## DSS1(I) Protein DELETION OF SUV3 SUPPRESSOR 1(I) in Arabidopsis thaliana

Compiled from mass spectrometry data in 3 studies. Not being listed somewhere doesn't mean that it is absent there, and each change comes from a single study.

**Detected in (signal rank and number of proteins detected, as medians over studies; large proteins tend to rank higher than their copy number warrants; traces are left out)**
* mature pollen | rank 1400 of 3700 (1 study)
* whole plant | rank 7000 of 10000 (1 study)

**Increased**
* carbon starvation vs control with carbon, in Arabidopsis thaliana Col-0 plants: 1.9-fold (n=4)
* nitrogen starvation vs control with nitrogen, in atg5 knockout, in Arabidopsis thaliana plants: quantified only in atg5 N starvation (n=4)
* nitrogen starvation vs control with nitrogen, in atg7 knockout, in Arabidopsis thaliana plants: 3.1-fold (n=4)
* nitrogen starvation vs control with nitrogen, in atg8 nine-gene mutant, in Arabidopsis thaliana plants: 2.7-fold (n=4)